== Pseudomonas aeruginosa PA4373 DUF1513 domain-containing protein [Q9HW29] ==

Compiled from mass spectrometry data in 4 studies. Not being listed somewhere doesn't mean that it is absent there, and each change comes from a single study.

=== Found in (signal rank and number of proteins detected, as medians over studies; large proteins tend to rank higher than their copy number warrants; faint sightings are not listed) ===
cultured cells (Pseudomonas aeruginosa with Pseudomonas phage phiKZ)  #1500 of 3300 (1 study)
cultured cells  #1800 of 3800 (3 studies, 1500 to 2300)
cultured cells (Pseudomonas aeruginosa with Pseudomonas phage WCHPA-P1)  #2300 of 3400 (1 study)